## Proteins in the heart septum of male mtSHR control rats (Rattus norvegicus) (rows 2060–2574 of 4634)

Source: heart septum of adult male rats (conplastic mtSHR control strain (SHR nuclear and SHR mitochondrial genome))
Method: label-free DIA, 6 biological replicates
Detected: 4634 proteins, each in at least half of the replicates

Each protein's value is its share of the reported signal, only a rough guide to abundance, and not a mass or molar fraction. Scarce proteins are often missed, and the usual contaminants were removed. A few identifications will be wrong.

| rank | gene name | share (ppm) | found in |
| --- | --- | --- | --- |
| 2060 | Gpc4 | 17 | 6/6 |
| 2061 | Pdxp | 17 | 6/6 |
| 2062 | Hnrnpa3 | 17 | 6/6 |
| 2063 | Hip1r | 17 | 6/6 |
| 2064 | Galm | 17 | 6/6 |
| 2065 | Ndufaf2 | 17 | 6/6 |
| 2066 | Hsd17b12 | 17 | 5/6 |
| 2067 | Cfhr1 | 17 | 6/6 |
| 2068 | Rragc | 17 | 6/6 |
| 2069 | Sugt1 | 17 | 6/6 |
| 2070 | Ciapin1 | 17 | 6/6 |
| 2071 | Fam185a | 17 | 6/6 |
| 2072 | Sbds | 17 | 6/6 |
| 2073 | Clic5 | 17 | 6/6 |
| 2074 | Ccdc127 | 17 | 6/6 |
| 2075 | Palm | 17 | 6/6 |
| 2076 | Lsm4 | 17 | 6/6 |
| 2077 | Wipi1 | 17 | 6/6 |
| 2078 | Gclc | 17 | 6/6 |
| 2079 | F9 | 17 | 6/6 |
| 2080 | Mrps6 | 17 | 6/6 |
| 2081 | Bola2-ps1 | 17 | 6/6 |
| 2082 | Ntmt1 | 17 | 6/6 |
| 2083 | Cacybp | 17 | 6/6 |
| 2084 | Mrpl24 | 17 | 6/6 |
| 2085 | Ppp2r2d | 17 | 6/6 |
| 2086 | Phldb1 | 17 | 6/6 |
| 2087 | Apip | 17 | 6/6 |
| 2088 | Ap1m1 | 17 | 6/6 |
| 2089 | Lgalsl | 16 | 6/6 |
| 2090 | Tmem69 | 16 | 6/6 |
| 2091 | Epm2a | 16 | 6/6 |
| 2092 | Dcaf8 | 16 | 6/6 |
| 2093 | Drg2 | 16 | 6/6 |
| 2094 | Sec62 | 16 | 6/6 |
| 2095 | Stbd1 | 16 | 6/6 |
| 2096 | Gatb | 16 | 6/6 |
| 2097 | Arhgdib | 16 | 6/6 |
| 2098 | Rap1gap2 | 16 | 6/6 |
| 2099 | ENSRNOG00000065303 | 16 | 6/6 |
| 2100 | Prpsap2 | 16 | 6/6 |
| 2101 | Ampd3 | 16 | 6/6 |
| 2102 | Snx27 | 16 | 6/6 |
| 2103 | Sephs1 | 16 | 6/6 |
| 2104 | Tspo | 16 | 6/6 |
| 2105 | Tmed7 | 16 | 6/6 |
| 2106 | Oxsm | 16 | 6/6 |
| 2107 | Tmod4 | 16 | 6/6 |
| 2108 | Rbm14 | 16 | 6/6 |
| 2109 | Alpl | 16 | 6/6 |
| 2110 | Amacr | 16 | 6/6 |
| 2111 | Bag2 | 16 | 6/6 |
| 2112 | Gsk3a | 16 | 6/6 |
| 2113 | Magoh | 16 | 6/6 |
| 2114 | Slc25a24 | 16 | 6/6 |
| 2115 | Ilvbl | 16 | 6/6 |
| 2116 | Ndufaf7 | 16 | 6/6 |
| 2117 | Nrdc | 16 | 6/6 |
| 2118 | Fbl | 16 | 6/6 |
| 2119 | Pfdn6 | 16 | 6/6 |
| 2120 | Apmap | 16 | 6/6 |
| 2121 | Manf | 16 | 6/6 |
| 2122 | Cnbp | 16 | 6/6 |
| 2123 | Yap1 | 16 | 6/6 |
| 2124 | Ppp6r3 | 16 | 6/6 |
| 2125 | Snf8 | 16 | 6/6 |
| 2126 | Celf2 | 16 | 6/6 |
| 2127 | Sin3a | 16 | 5/6 |
| 2128 | Coq4 | 16 | 6/6 |
| 2129 | Preb | 16 | 6/6 |
| 2130 | Tiprl | 16 | 6/6 |
| 2131 | Prpf19 | 16 | 6/6 |
| 2132 | Pdcd10 | 16 | 6/6 |
| 2133 | Ehbp1l1 | 16 | 6/6 |
| 2134 | Rala | 16 | 6/6 |
| 2135 | AABR07032392.1 | 16 | 6/6 |
| 2136 | Srsf4 | 16 | 6/6 |
| 2137 | Lzic | 16 | 6/6 |
| 2138 | As3mt | 16 | 6/6 |
| 2139 | Ergic1 | 16 | 6/6 |
| 2140 | Ppp3r1 | 15 | 6/6 |
| 2141 | Herc4 | 15 | 6/6 |
| 2142 | Cd93 | 15 | 6/6 |
| 2143 | Rbmxrtl | 15 | 6/6 |
| 2144 | Ap3s2 | 15 | 6/6 |
| 2145 | Pfdn2 | 15 | 6/6 |
| 2146 | Rab8a | 15 | 6/6 |
| 2147 | Myadm | 15 | 6/6 |
| 2148 | Osgep | 15 | 6/6 |
| 2149 | Pxn | 15 | 6/6 |
| 2150 | Pglyrp2 | 15 | 6/6 |
| 2151 | Prkg1 | 15 | 6/6 |
| 2152 | Eps15l1 | 15 | 6/6 |
| 2153 | Map7d1 | 15 | 6/6 |
| 2154 | Dsc2 | 15 | 6/6 |
| 2155 | Prrc1 | 15 | 6/6 |
| 2156 | Rab22a | 15 | 6/6 |
| 2157 | Klhl31 | 15 | 6/6 |
| 2158 | Ptcd2 | 15 | 6/6 |
| 2159 | Abcf2 | 15 | 6/6 |
| 2160 | Ehhadh | 15 | 6/6 |
| 2161 | Pon1 | 15 | 6/6 |
| 2162 | Chchd6 | 15 | 6/6 |
| 2163 | Thnsl1 | 15 | 6/6 |
| 2164 | Rap1gds1 | 15 | 6/6 |
| 2165 | Fam114a2 | 15 | 6/6 |
| 2166 | Aox3 | 15 | 6/6 |
| 2167 | Tomm40l | 15 | 6/6 |
| 2168 | Dennd10 | 15 | 6/6 |
| 2169 | Dcakd | 15 | 6/6 |
| 2170 | Comtd1 | 15 | 6/6 |
| 2171 | Fam234a | 15 | 6/6 |
| 2172 | Eppk1 | 15 | 6/6 |
| 2173 | Pxdn | 15 | 6/6 |
| 2174 | Wbp2 | 15 | 6/6 |
| 2175 | Ttc1 | 15 | 6/6 |
| 2176 | Mrpl39 | 15 | 6/6 |
| 2177 | Aip | 15 | 6/6 |
| 2178 | Sardh | 15 | 6/6 |
| 2179 | Tm9sf2 | 15 | 6/6 |
| 2180 | Oxa1l | 15 | 6/6 |
| 2181 | Lnpk | 15 | 6/6 |
| 2182 | Mapk14 | 15 | 6/6 |
| 2183 | Iars1 | 15 | 6/6 |
| 2184 | Cul2 | 15 | 6/6 |
| 2185 | Fkbp5 | 15 | 6/6 |
| 2186 | Oxsr1 | 15 | 6/6 |
| 2187 | Dpp7 | 15 | 6/6 |
| 2188 | Nudt5 | 15 | 6/6 |
| 2189 | Rabggta | 15 | 6/6 |
| 2190 | Cacna2d2 | 15 | 6/6 |
| 2191 | Syncrip | 15 | 6/6 |
| 2192 | Akt2 | 15 | 6/6 |
| 2193 | Mrpl16 | 15 | 6/6 |
| 2194 | Pigk | 15 | 6/6 |
| 2195 | Mfn2 | 15 | 6/6 |
| 2196 | Cacna1c | 15 | 6/6 |
| 2197 | Eif3m | 15 | 6/6 |
| 2198 | Papln | 15 | 6/6 |
| 2199 | Mrpl48 | 15 | 6/6 |
| 2200 | Thbs1 | 15 | 6/6 |
| 2201 | Sorbs3 | 15 | 6/6 |
| 2202 | Fam120a | 15 | 6/6 |
| 2203 | Nup98 | 15 | 6/6 |
| 2204 | Hpcal1 | 15 | 6/6 |
| 2205 | Esyt1 | 15 | 6/6 |
| 2206 | Rabep1 | 15 | 6/6 |
| 2207 | Trappc6b | 15 | 6/6 |
| 2208 | Gtpbp3 | 15 | 6/6 |
| 2209 | Mapk12 | 15 | 6/6 |
| 2210 | Rab4b | 15 | 6/6 |
| 2211 | Ostf1 | 15 | 6/6 |
| 2212 | Ube2z | 15 | 6/6 |
| 2213 | Mrps31 | 15 | 6/6 |
| 2214 | Ifit1 | 15 | 6/6 |
| 2215 | Rps6ka3 | 15 | 6/6 |
| 2216 | Prpsap1 | 15 | 6/6 |
| 2217 | Ykt6 | 15 | 6/6 |
| 2218 | Ubl4a | 15 | 6/6 |
| 2219 | Smtn | 14 | 6/6 |
| 2220 | Vwa5a | 14 | 6/6 |
| 2221 | Mrpl38 | 14 | 6/6 |
| 2222 | Git1 | 14 | 6/6 |
| 2223 | Mospd1 | 14 | 6/6 |
| 2224 | Fbll1 | 14 | 6/6 |
| 2225 | Snrpc | 14 | 6/6 |
| 2226 | Scarb2 | 14 | 6/6 |
| 2227 | Chmp3 | 14 | 6/6 |
| 2228 | Rasip1 | 14 | 6/6 |
| 2229 | Mob2 | 14 | 6/6 |
| 2230 | Hrasl1 | 14 | 6/6 |
| 2231 | ifitm3 | 14 | 6/6 |
| 2232 | Trmt10c | 14 | 6/6 |
| 2233 | ENSRNOG00000064930 | 14 | 6/6 |
| 2234 | Elp3 | 14 | 6/6 |
| 2235 | Supt5h | 14 | 6/6 |
| 2236 | Slc25a51 | 14 | 6/6 |
| 2237 | Ttll12 | 14 | 6/6 |
| 2238 | Ppp1r12c | 14 | 6/6 |
| 2239 | Prune1 | 14 | 6/6 |
| 2240 | Ccs | 14 | 6/6 |
| 2241 | Mrpl4 | 14 | 6/6 |
| 2242 | Mrc1 | 14 | 6/6 |
| 2243 | Znrd2 | 14 | 5/6 |
| 2244 | Camk1 | 14 | 6/6 |
| 2245 | Mylk | 14 | 6/6 |
| 2246 | Mapk9 | 14 | 6/6 |
| 2247 | Plch1 | 14 | 6/6 |
| 2248 | Arfgap2 | 14 | 6/6 |
| 2249 | Rps26 | 14 | 6/6 |
| 2250 | Anpep | 14 | 6/6 |
| 2251 | Arih2 | 14 | 6/6 |
| 2252 | Prnp | 14 | 6/6 |
| 2253 | Limd1 | 14 | 6/6 |
| 2254 | Zranb2 | 14 | 6/6 |
| 2255 | Trappc1 | 14 | 6/6 |
| 2256 | Hdgf | 14 | 6/6 |
| 2257 | Gorasp2 | 14 | 6/6 |
| 2258 | Plekhm2 | 14 | 6/6 |
| 2259 | Uchl1 | 14 | 6/6 |
| 2260 | Ncbp2as2 | 14 | 6/6 |
| 2261 | Snx5 | 14 | 6/6 |
| 2262 | Ccdc47 | 14 | 6/6 |
| 2263 | Slk | 14 | 6/6 |
| 2264 | Kpna1 | 14 | 6/6 |
| 2265 | Tmx3 | 14 | 6/6 |
| 2266 | Itgb1bp2 | 14 | 6/6 |
| 2267 | Atxn2 | 14 | 6/6 |
| 2268 | Huwe1 | 14 | 6/6 |
| 2269 | Srrt | 14 | 6/6 |
| 2270 | Acss2 | 14 | 6/6 |
| 2271 | Abcf3 | 14 | 6/6 |
| 2272 | Sync | 14 | 6/6 |
| 2273 | Ptrh2 | 14 | 6/6 |
| 2274 | Dusp23 | 14 | 6/6 |
| 2275 | Prmt1 | 14 | 6/6 |
| 2276 | Nptn | 14 | 6/6 |
| 2277 | Map2k4 | 14 | 6/6 |
| 2278 | Stxbp1 | 14 | 6/6 |
| 2279 | Adprh | 14 | 6/6 |
| 2280 | Mars2 | 14 | 6/6 |
| 2281 | Bche | 14 | 6/6 |
| 2282 | Mroh1 | 14 | 6/6 |
| 2283 | Shroom4 | 14 | 4/6 |
| 2284 | Eif1a | 14 | 6/6 |
| 2285 | Rhog | 14 | 6/6 |
| 2286 | Emd | 14 | 6/6 |
| 2287 | Srm | 14 | 6/6 |
| 2288 | Cd63 | 14 | 6/6 |
| 2289 | Lrrfip2 | 14 | 6/6 |
| 2290 | Ndrg4 | 14 | 6/6 |
| 2291 | Mob4 | 14 | 6/6 |
| 2292 | Fbxo40 | 14 | 6/6 |
| 2293 | Lrrc47 | 14 | 6/6 |
| 2294 | Coasy | 14 | 6/6 |
| 2295 | Fam98a | 14 | 6/6 |
| 2296 | Art4 | 13 | 5/6 |
| 2297 | ENSRNOG00000069918 | 13 | 6/6 |
| 2298 | Mat2b | 13 | 6/6 |
| 2299 | Clptm1 | 13 | 6/6 |
| 2300 | Ncln | 13 | 6/6 |
| 2301 | Fkbp8 | 13 | 6/6 |
| 2302 | Tmem43 | 13 | 6/6 |
| 2303 | Hectd1 | 13 | 6/6 |
| 2304 | Sun1 | 13 | 6/6 |
| 2305 | Slc2a1 | 13 | 6/6 |
| 2306 | Efemp1 | 13 | 6/6 |
| 2307 | Ppp1r2 | 13 | 6/6 |
| 2308 | Srpra | 13 | 6/6 |
| 2309 | Plcb4 | 13 | 6/6 |
| 2310 | Smim26 | 13 | 6/6 |
| 2311 | Snx9 | 13 | 6/6 |
| 2312 | Abcg3 | 13 | 6/6 |
| 2313 | Cpamd8 | 13 | 6/6 |
| 2314 | Elp1 | 13 | 6/6 |
| 2315 | Mtor | 13 | 6/6 |
| 2316 | Eif2a | 13 | 6/6 |
| 2317 | Atp6v0a1 | 13 | 6/6 |
| 2318 | Arf6 | 13 | 6/6 |
| 2319 | ENSRNOG00000070832 | 13 | 5/6 |
| 2320 | Cpn2 | 13 | 6/6 |
| 2321 | Sult1a1 | 13 | 6/6 |
| 2322 | Kcnj11 | 13 | 6/6 |
| 2323 | Hebp1 | 13 | 6/6 |
| 2324 | Trabd | 13 | 6/6 |
| 2325 | Rexo2 | 13 | 6/6 |
| 2326 | Mmrn2 | 13 | 6/6 |
| 2327 | Thsd4 | 13 | 6/6 |
| 2328 | Lars1 | 13 | 6/6 |
| 2329 | Rnf7 | 13 | 6/6 |
| 2330 | Csrp1 | 13 | 6/6 |
| 2331 | Atp6v0d1 | 13 | 6/6 |
| 2332 | Dek | 13 | 6/6 |
| 2333 | Naxd | 13 | 6/6 |
| 2334 | Snrnp70 | 13 | 6/6 |
| 2335 | Nudcd2 | 13 | 6/6 |
| 2336 | Nt5c1a | 13 | 6/6 |
| 2337 | Glrx | 13 | 6/6 |
| 2338 | Ufl1 | 13 | 6/6 |
| 2339 | Sun2 | 13 | 6/6 |
| 2340 | Mrps25 | 13 | 6/6 |
| 2341 | Ap1s2 | 13 | 6/6 |
| 2342 | Jchain | 13 | 5/6 |
| 2343 | S100a9 | 13 | 6/6 |
| 2344 | Pm20d2 | 13 | 6/6 |
| 2345 | Nomo1 | 13 | 6/6 |
| 2346 | Gna13 | 13 | 6/6 |
| 2347 | Ptpn3 | 13 | 6/6 |
| 2348 | Capza1 | 13 | 6/6 |
| 2349 | Aars2 | 13 | 6/6 |
| 2350 | Smyd5 | 13 | 6/6 |
| 2351 | Dcps | 13 | 6/6 |
| 2352 | Ccdc9b | 13 | 6/6 |
| 2353 | Uqcc4 | 13 | 6/6 |
| 2354 | Stx4 | 13 | 6/6 |
| 2355 | Tpd52l1 | 13 | 6/6 |
| 2356 | Tars3 | 13 | 6/6 |
| 2357 | RGD1564696 | 13 | 6/6 |
| 2358 | Myh3 | 13 | 6/6 |
| 2359 | Mydgf | 13 | 6/6 |
| 2360 | Dpep1 | 13 | 6/6 |
| 2361 | Tmem50b | 13 | 6/6 |
| 2362 | Nudt14 | 12 | 6/6 |
| 2363 | Ap3d1 | 12 | 6/6 |
| 2364 | Ranbp3 | 12 | 6/6 |
| 2365 | Micos10 | 12 | 6/6 |
| 2366 | Vps13a | 12 | 6/6 |
| 2367 | Puf60 | 12 | 6/6 |
| 2368 | Erc1 | 12 | 6/6 |
| 2369 | Hnrnph3 | 12 | 6/6 |
| 2370 | Rps29 | 12 | 6/6 |
| 2371 | Mtrfr | 12 | 5/6 |
| 2372 | Ago2 | 12 | 6/6 |
| 2373 | Mecp2 | 12 | 6/6 |
| 2374 | Cope | 12 | 6/6 |
| 2375 | Mrpl3 | 12 | 6/6 |
| 2376 | Srp9 | 12 | 6/6 |
| 2377 | Mtpn | 12 | 6/6 |
| 2378 | Wdr77 | 12 | 6/6 |
| 2379 | Plekhf1 | 12 | 6/6 |
| 2380 | Cars1 | 12 | 6/6 |
| 2381 | Mrpl43 | 12 | 6/6 |
| 2382 | Mrpl46 | 12 | 6/6 |
| 2383 | Gpcpd1 | 12 | 6/6 |
| 2384 | Trip10 | 12 | 6/6 |
| 2385 | Numa1 | 12 | 6/6 |
| 2386 | Sf3b1 | 12 | 6/6 |
| 2387 | Clasp1 | 12 | 6/6 |
| 2388 | Arfip1 | 12 | 6/6 |
| 2389 | Nae1 | 12 | 6/6 |
| 2390 | Dhrs7 | 12 | 6/6 |
| 2391 | Fdx2 | 12 | 6/6 |
| 2392 | RT1-A1 | 12 | 6/6 |
| 2393 | Akt1 | 12 | 6/6 |
| 2394 | Numb | 12 | 6/6 |
| 2395 | Minpp1 | 12 | 6/6 |
| 2396 | Acot11 | 12 | 6/6 |
| 2397 | Atpaf1 | 12 | 6/6 |
| 2398 | Lamtor3 | 12 | 6/6 |
| 2399 | Scfd1 | 12 | 6/6 |
| 2400 | Pfkfb2 | 12 | 6/6 |
| 2401 | Coro1c | 12 | 6/6 |
| 2402 | Itgav | 12 | 6/6 |
| 2403 | Ldaf1 | 12 | 6/6 |
| 2404 | Ybx1 | 12 | 6/6 |
| 2405 | Eif4a3 | 12 | 6/6 |
| 2406 | Abraxas2 | 12 | 6/6 |
| 2407 | Trak1 | 12 | 6/6 |
| 2408 | Vasp | 12 | 6/6 |
| 2409 | Septin4 | 12 | 6/6 |
| 2410 | Ptdss2 | 12 | 6/6 |
| 2411 | Snap23 | 12 | 6/6 |
| 2412 | Ruvbl2 | 12 | 6/6 |
| 2413 | Pdlim3 | 12 | 6/6 |
| 2414 | M6pr | 12 | 6/6 |
| 2415 | Ptgis | 12 | 6/6 |
| 2416 | Cox18 | 12 | 6/6 |
| 2417 | Atl2 | 12 | 6/6 |
| 2418 | Cd9 | 12 | 6/6 |
| 2419 | Ciao2a | 12 | 6/6 |
| 2420 | Acly | 12 | 6/6 |
| 2421 | Plin5 | 12 | 6/6 |
| 2422 | Tmod3 | 12 | 6/6 |
| 2423 | Rab1b | 12 | 6/6 |
| 2424 | Atp6v1f | 12 | 6/6 |
| 2425 | Ilf2 | 12 | 6/6 |
| 2426 | Dctn6 | 12 | 6/6 |
| 2427 | Mrpl44 | 12 | 6/6 |
| 2428 | Otud6b | 12 | 6/6 |
| 2429 | Sphkap | 12 | 6/6 |
| 2430 | Rnps1 | 12 | 5/6 |
| 2431 | Ifi47 | 12 | 6/6 |
| 2432 | Hdhd3 | 12 | 6/6 |
| 2433 | C8b | 12 | 6/6 |
| 2434 | Mms19 | 12 | 6/6 |
| 2435 | Ckap5 | 12 | 6/6 |
| 2436 | Tmco1 | 12 | 6/6 |
| 2437 | Gfer | 12 | 6/6 |
| 2438 | Pdcd4 | 12 | 6/6 |
| 2439 | Usp47 | 12 | 6/6 |
| 2440 | Pde3a | 12 | 6/6 |
| 2441 | Ythdf3 | 12 | 6/6 |
| 2442 | Dctn4 | 12 | 6/6 |
| 2443 | Lsm2 | 12 | 6/6 |
| 2444 | Anks1a | 12 | 6/6 |
| 2445 | Raly | 12 | 6/6 |
| 2446 | Vps13c | 12 | 6/6 |
| 2447 | Ciao3 | 12 | 6/6 |
| 2448 | Prpf8 | 12 | 6/6 |
| 2449 | Myo1b | 12 | 6/6 |
| 2450 | Ube2i | 12 | 6/6 |
| 2451 | Bub3 | 12 | 5/6 |
| 2452 | Abcd3 | 12 | 6/6 |
| 2453 | Camk2g | 12 | 6/6 |
| 2454 | Rdh13 | 12 | 6/6 |
| 2455 | Selenot | 12 | 6/6 |
| 2456 | Mrpl1 | 12 | 6/6 |
| 2457 | Strn3 | 12 | 6/6 |
| 2458 | Hax1 | 12 | 6/6 |
| 2459 | Plekhb2 | 12 | 6/6 |
| 2460 | Cd163 | 12 | 6/6 |
| 2461 | C6 | 11 | 6/6 |
| 2462 | Gcat | 11 | 6/6 |
| 2463 | Pnpla8 | 11 | 6/6 |
| 2464 | Fars2 | 11 | 6/6 |
| 2465 | Flii | 11 | 6/6 |
| 2466 | Lancl2 | 11 | 6/6 |
| 2467 | Fmo1 | 11 | 6/6 |
| 2468 | Vps45 | 11 | 6/6 |
| 2469 | Rab4a | 11 | 6/6 |
| 2470 | Magt1 | 11 | 6/6 |
| 2471 | Mapk8ip3 | 11 | 6/6 |
| 2472 | Micall1 | 11 | 6/6 |
| 2473 | Serpinf1 | 11 | 6/6 |
| 2474 | Lipe | 11 | 6/6 |
| 2475 | Acaca | 11 | 6/6 |
| 2476 | Hdac1 | 11 | 6/6 |
| 2477 | Rilpl1 | 11 | 6/6 |
| 2478 | Smap2 | 11 | 6/6 |
| 2479 | Stk38l | 11 | 6/6 |
| 2480 | Galnt2 | 11 | 6/6 |
| 2481 | Ccdc124 | 11 | 6/6 |
| 2482 | Ppt1 | 11 | 4/6 |
| 2483 | Rcsd1 | 11 | 6/6 |
| 2484 | Prmt5 | 11 | 6/6 |
| 2485 | Cav2 | 11 | 6/6 |
| 2486 | Pin1 | 11 | 6/6 |
| 2487 | Umps | 11 | 6/6 |
| 2488 | Galk2 | 11 | 6/6 |
| 2489 | Ano10 | 11 | 6/6 |
| 2490 | Ptrhd1 | 11 | 6/6 |
| 2491 | Nenf | 11 | 6/6 |
| 2492 | Rcc1 | 11 | 6/6 |
| 2493 | Map1b | 11 | 6/6 |
| 2494 | Hdgfl3 | 11 | 6/6 |
| 2495 | Fam136a | 11 | 6/6 |
| 2496 | Nckap1 | 11 | 6/6 |
| 2497 | Niban2 | 11 | 6/6 |
| 2498 | Rufy1 | 11 | 6/6 |
| 2499 | Hspbp1 | 11 | 6/6 |
| 2500 | Ppp6c | 11 | 6/6 |
| 2501 | Stk39 | 11 | 6/6 |
| 2502 | Oxr1 | 11 | 6/6 |
| 2503 | Igtp | 11 | 6/6 |
| 2504 | Gripap1 | 11 | 6/6 |
| 2505 | Chmp1a | 11 | 5/6 |
| 2506 | Ggps1 | 11 | 5/6 |
| 2507 | Ppp1r3d | 11 | 6/6 |
| 2508 | Rwdd4 | 11 | 6/6 |
| 2509 | Mrpl23 | 11 | 6/6 |
| 2510 | Snx12 | 11 | 6/6 |
| 2511 | Ada | 11 | 6/6 |
| 2512 | Stt3b | 11 | 6/6 |
| 2513 | Gls | 11 | 6/6 |
| 2514 | ENSRNOG00000065283 | 11 | 6/6 |
| 2515 | Snrnp200 | 11 | 6/6 |
| 2516 | Ppil1 | 11 | 6/6 |
| 2517 | Wasf2 | 11 | 6/6 |
| 2518 | Mx1 | 11 | 6/6 |
| 2519 | Hexb | 11 | 6/6 |
| 2520 | Hnrnpul2 | 11 | 6/6 |
| 2521 | Sec24d | 11 | 6/6 |
| 2522 | Abhd10 | 11 | 6/6 |
| 2523 | Eln | 11 | 6/6 |
| 2524 | Fyco1 | 11 | 6/6 |
| 2525 | Nudt11 | 11 | 6/6 |
| 2526 | Ppp2r5d | 11 | 6/6 |
| 2527 | Dmac2 | 11 | 6/6 |
| 2528 | Lsm7 | 11 | 6/6 |
| 2529 | Edf1 | 11 | 6/6 |
| 2530 | Swap70 | 11 | 6/6 |
| 2531 | Twf1 | 11 | 6/6 |
| 2532 | Pkn1 | 11 | 6/6 |
| 2533 | Ube3a | 11 | 6/6 |
| 2534 | Asph | 11 | 6/6 |
| 2535 | Chp1 | 11 | 6/6 |
| 2536 | Rbp1 | 11 | 6/6 |
| 2537 | Agfg1 | 11 | 6/6 |
| 2538 | Tor1aip1 | 11 | 6/6 |
| 2539 | Gpld1 | 11 | 6/6 |
| 2540 | Api5 | 11 | 6/6 |
| 2541 | Rab8b | 11 | 6/6 |
| 2542 | Cbx1 | 11 | 6/6 |
| 2543 | Ggct | 11 | 6/6 |
| 2544 | Rwdd1 | 11 | 6/6 |
| 2545 | Aak1 | 11 | 6/6 |
| 2546 | Rgs7 | 11 | 6/6 |
| 2547 | Eng | 11 | 6/6 |
| 2548 | Add2 | 11 | 6/6 |
| 2549 | Pfdn5 | 11 | 6/6 |
| 2550 | Prkar2b | 11 | 6/6 |
| 2551 | Ube3c | 11 | 6/6 |
| 2552 | Sars2 | 11 | 6/6 |
| 2553 | Lsm12 | 10 | 6/6 |
| 2554 | Vps4a | 10 | 6/6 |
| 2555 | Gba1 | 10 | 6/6 |
| 2556 | Homer3 | 10 | 6/6 |
| 2557 | Rbm39 | 10 | 6/6 |
| 2558 | Rmnd1 | 10 | 6/6 |
| 2559 | Ambp | 10 | 6/6 |
| 2560 | Mgst3 | 10 | 6/6 |
| 2561 | Stard7 | 10 | 6/6 |
| 2562 | Bag1 | 10 | 6/6 |
| 2563 | Ogt | 10 | 6/6 |
| 2564 | Hist3h2ba | 10 | 6/6 |
| 2565 | Hmox2 | 10 | 6/6 |
| 2566 | Mrps30 | 10 | 6/6 |
| 2567 | Ppbp | 10 | 6/6 |
| 2568 | Drg1 | 10 | 6/6 |
| 2569 | Nt5dc3 | 10 | 6/6 |
| 2570 | Tsc22d4 | 10 | 6/6 |
| 2571 | Cst3 | 10 | 6/6 |
| 2572 | Slc25a29 | 10 | 6/6 |
| 2573 | Txnip | 10 | 6/6 |
| 2574 | ENSRNOG00000063076 | 10 | 4/6 |